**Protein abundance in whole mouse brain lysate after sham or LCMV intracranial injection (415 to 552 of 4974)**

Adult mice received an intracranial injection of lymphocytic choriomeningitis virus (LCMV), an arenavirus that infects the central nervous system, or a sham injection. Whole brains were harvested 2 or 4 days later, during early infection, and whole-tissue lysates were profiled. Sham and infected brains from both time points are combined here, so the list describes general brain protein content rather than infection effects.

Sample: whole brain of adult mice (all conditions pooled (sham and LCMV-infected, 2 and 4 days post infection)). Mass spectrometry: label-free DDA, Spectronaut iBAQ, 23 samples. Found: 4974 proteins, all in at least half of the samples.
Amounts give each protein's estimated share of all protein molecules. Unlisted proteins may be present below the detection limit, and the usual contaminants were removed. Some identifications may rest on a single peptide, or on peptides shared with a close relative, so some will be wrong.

415. Necap1, Adaptin ear-binding coat-associated protein 1  0.039%
416. Rpl22, Large ribosomal subunit protein eL22  0.039%
417. Aqp4, Aquaporin-4  0.039%
418. Csrp1, Cysteine and glycine-rich protein 1  0.039%
419. Rpl13, Large ribosomal subunit protein eL13  0.038%
420. Ap2a2, AP-2 complex subunit alpha-2  0.038%
421. Map1b, Microtubule-associated protein 1B  0.038%
422. Gnaz, Guanine nucleotide-binding protein G(z) subunit alpha  0.038%
423. Glod4, Glyoxalase domain-containing protein 4  0.038%
424. Ndufb5, NADH dehydrogenase [ubiquinone] 1 beta subcomplex subunit 5, mitochondrial  0.038%
425. Nipsnap2, Glioblastoma amplified sequence  0.037%
426. Npepps, Puromycin-sensitive aminopeptidase  0.037%
427. Arpc2, Actin-related protein 2/3 complex subunit 2  0.037%
428. Tubb6, Tubulin beta-6 chain  0.037%
429. Rps4x, Small ribosomal subunit protein eS4  0.037%
430. Gja1, Gap junction alpha-1 protein  0.037%
431. Tomm70, Mitochondrial import receptor subunit TOM70  0.037%
432. Hnrnpl, Heterogeneous nuclear ribonucleoprotein L  0.036%
433. Tpm3, Tropomyosin alpha-3 chain  0.036%
434. Actr1b, Beta-centractin  0.036%
435. Cadps, Calcium-dependent secretion activator 1  0.036%
436. Etfa, Electron transfer flavoprotein subunit alpha, mitochondrial  0.036%
437. Rap1gds1, Rap1 GTPase-GDP dissociation stimulator 1  0.036%
438. Srsf3, Serine/arginine-rich splicing factor 3  0.036%
439. Pitpna, Phosphatidylinositol transfer protein alpha isoform  0.036%
440. Tmem65, Transmembrane protein 65  0.036%
441. Sirpa, Tyrosine-protein phosphatase non-receptor type substrate 1  0.036%
442. Atp1b3, Sodium/potassium-transporting ATPase subunit beta-3  0.036%
443. Napg, Gamma-soluble NSF attachment protein  0.036%
444. Septin8, Septin-8  0.035%
445. Hsp90b1, Endoplasmin  0.035%
446. Gm20441, Predicted gene 20441  0.035%
447. Dync1h1, Cytoplasmic dynein 1 heavy chain 1  0.035%
448. Sh3glb2, Endophilin-B2  0.035%
449. Aldh6a1, Methylmalonate-semialdehyde/malonate-semialdehyde dehydrogenase [acylating], mitochondrial  0.035%
450. Cct8, T-complex protein 1 subunit theta  0.035%
451. Rps6, Small ribosomal subunit protein eS6  0.035%
452. Kcnab2, Voltage-gated potassium channel subunit beta-2  0.035%
453. Snrpd3, Small nuclear ribonucleoprotein Sm D3  0.034%
454. Ogdhl, Ogdhl protein  0.034%
455. Rps3a, Small ribosomal subunit protein eS1  0.034%
456. Rpl6, Large ribosomal subunit protein eL6  0.034%
457. Spr, Sepiapterin reductase  0.034%
458. Mpc1, Mitochondrial pyruvate carrier 1  0.034%
459. Canx, Calnexin  0.034%
460. Gna11, Guanine nucleotide-binding protein subunit alpha-11  0.034%
461. Prkcg, Protein kinase C gamma type  0.034%
462. Ranbp1, Ran-specific GTPase-activating protein  0.033%
463. Eef1g, Elongation factor 1-gamma  0.033%
464. Psmb1, Proteasome subunit beta type-1  0.033%
465. Ptma, Prothymosin alpha  0.033%
466. Fkbp2, Peptidyl-prolyl cis-trans isomerase FKBP2  0.033%
467. Ppib, Peptidyl-prolyl cis-trans isomerase B  0.033%
468. Map1a, Microtubule-associated protein 1A  0.033%
469. Capza1, F-actin-capping protein subunit alpha  0.032%
470. Psma7, Proteasome subunit alpha type-7  0.032%
471. Hadha, Trifunctional enzyme subunit alpha, mitochondrial  0.032%
472. Hnrnph2, Heterogeneous nuclear ribonucleoprotein H2  0.032%
473. Marcks, Myristoylated alanine-rich C-kinase substrate  0.032%
474. Rpl23, Large ribosomal subunit protein uL14  0.032%
475. Atp6v1f, V-type proton ATPase subunit F  0.032%
476. Bcan, Brevican core protein  0.032%
477. Tceal5, Transcription elongation factor A protein-like 5  0.032%
478. Rpl27, Large ribosomal subunit protein eL27  0.032%
479. Acly, ATP-citrate synthase  0.032%
480. Tcp1, T-complex protein 1 subunit alpha  0.032%
481. Pafah1b1, Platelet-activating factor acetylhydrolase IB subunit beta  0.032%
482. Gls, Glutaminase kidney isoform, mitochondrial  0.031%
483. Prkacb, cAMP-dependent protein kinase catalytic subunit beta  0.031%
484. Acsbg1, Long-chain-fatty-acid--CoA ligase ACSBG1  0.031%
485. Akr1b1, Aldo-keto reductase family 1 member B1  0.031%
486. Cst3, Cystatin-C  0.031%
487. Rpl18, Large ribosomal subunit protein eL18  0.031%
488. Rps11, Small ribosomal subunit protein uS17  0.031%
489. Coro1a, Coronin-1A  0.031%
490. Ctsd, Cathepsin D  0.031%
491. Pdxp, Chronophin  0.031%
492. Dnm1l, Dynamin-1-like protein  0.031%
493. Ndufb1, NADH dehydrogenase [ubiquinone] 1 beta subcomplex subunit 1  0.031%
494. Gnaq, Guanine nucleotide-binding protein G(q) subunit alpha  0.031%
495. Npm1, Nucleophosmin  0.03%
496. Cct2, T-complex protein 1 subunit beta  0.03%
497. Mtco1, Cytochrome c oxidase subunit 1  0.03%
498. Samm50, Sorting and assembly machinery component 50 homolog  0.03%
499. Sub1, Activated RNA polymerase II transcriptional coactivator p15  0.03%
500. Sh3bgrl2, SH3 domain-binding glutamic acid-rich-like protein 2  0.03%
501. Pea15, Astrocytic phosphoprotein PEA-15  0.03%
502. Cct4, T-complex protein 1 subunit delta  0.03%
503. Sptbn2, Spectrin beta chain  0.03%
504. Rpl5, Large ribosomal subunit protein uL18  0.03%
505. Ndrg1, Protein NDRG1  0.03%
506. Rpl23a, Large ribosomal subunit protein uL23  0.03%
507. Tppp3, Tubulin polymerization-promoting protein family member 3  0.03%
508. Rpl4, Large ribosomal subunit protein uL4  0.03%
509. Nudt3, Diphosphoinositol polyphosphate phosphohydrolase 1  0.03%
510. Tpt1, Translationally-controlled tumor protein  0.029%
511. Ndufb8, NADH dehydrogenase [ubiquinone] 1 beta subcomplex subunit 8, mitochondrial  0.029%
512. Rhog, Rho-related GTP-binding protein RhoG  0.029%
513. Ppa1, Inorganic pyrophosphatase  0.029%
514. Rap2a, Ras-related protein Rap-2a  0.029%
515. Hsd17b10, 17beta-hydroxysteroid dehydrogenase type 10/short chain L-3-hydroxyacyl-CoA dehydrogenase  0.029%
516. Phf24, PHD finger protein 24  0.029%
517. Adh5, Alcohol dehydrogenase class-3  0.029%
518. Grhpr, Glyoxylate reductase/hydroxypyruvate reductase  0.029%
519. Ahcyl1, S-adenosylhomocysteine hydrolase-like protein 1  0.029%
520. Tmod2, Tropomodulin-2  0.029%
521. Nedd8, Ubiquitin-like protein NEDD8  0.029%
522. Rps16, Small ribosomal subunit protein uS9  0.029%
523. Acadl, Long-chain specific acyl-CoA dehydrogenase, mitochondrial  0.029%
524. Nutf2, Nuclear transport factor 2  0.029%
525. Psma5, Proteasome subunit alpha type-5  0.029%
526. Hibadh, 3-hydroxyisobutyrate dehydrogenase, mitochondrial  0.028%
527. Rpl8, Large ribosomal subunit protein uL2  0.028%
528. Ddx39b, Spliceosome RNA helicase Ddx39b  0.028%
529. Acp1, Low molecular weight phosphotyrosine protein phosphatase  0.028%
530. Cand1, Cullin-associated NEDD8-dissociated protein 1  0.028%
531. Ppie, Peptidyl-prolyl cis-trans isomerase E  0.028%
532. Rpl32, Large ribosomal subunit protein eL32  0.028%
533. Slc32a1, Vesicular inhibitory amino acid transporter  0.028%
534. Sec22b, Vesicle-trafficking protein SEC22b  0.028%
535. Rps7, Small ribosomal subunit protein eS7  0.028%
536. Rpl35, Large ribosomal subunit protein uL29  0.028%
537. Echs1, Enoyl-CoA hydratase, mitochondrial  0.028%
538. Mapk3, Mitogen-activated protein kinase 3  0.028%
539. Rps19, Small ribosomal subunit protein eS19  0.027%
540. Rhob, Rho-related GTP-binding protein RhoB  0.027%
541. Actn4, Alpha-actinin-4  0.027%
542. Slc1a6, Excitatory amino acid transporter 4  0.027%
543. Arpc1a, Actin-related protein 2/3 complex subunit 1A  0.027%
544. Ehd3, EH domain-containing protein 3  0.027%
545. Macroh2a1, Core histone macro-H2A.1  0.027%
546. Fis1, Mitochondrial fission 1 protein  0.027%
547. Rph3a, Rabphilin-3A  0.027%
548. Cct6a, T-complex protein 1 subunit zeta  0.027%
549. Hnrnpf, Heterogeneous nuclear ribonucleoprotein F  0.027%
550. Mtatp6, ATP synthase F(0) complex subunit a  0.027%
551. Idh1, Isocitrate dehydrogenase [NADP] cytoplasmic  0.027%
552. Ak3, GTP:AMP phosphotransferase AK3, mitochondrial  0.027%